# N5-(1-Iminoethyl)ornithine

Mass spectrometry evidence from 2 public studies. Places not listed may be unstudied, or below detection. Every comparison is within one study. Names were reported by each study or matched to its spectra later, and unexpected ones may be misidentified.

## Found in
• blood serum (Homo sapiens)  1 study
• blood serum (Mus musculus)  1 study

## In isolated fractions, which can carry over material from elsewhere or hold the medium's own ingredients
• cultured cells, culture medium (Eggerthella lenta)  1 study